**Putative transcriptional regulator, LysR family (PA14_36180), Pseudomonas aeruginosa**

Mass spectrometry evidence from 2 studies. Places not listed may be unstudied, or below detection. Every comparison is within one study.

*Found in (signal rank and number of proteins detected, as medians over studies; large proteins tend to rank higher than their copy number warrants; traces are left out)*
cultured cells: no. 2500 of 4400 (1 study)

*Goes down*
nutrient-replete growth vs 48 h nitrogen starvation, in Pseudomonas aeruginosa UCBPP-PA14 cells in MOPS minimal medium: 4x (n=4)
6 h vs 1 h of growth, in Pseudomonas aeruginosa PA14 liquid cultures: 7x (n=4)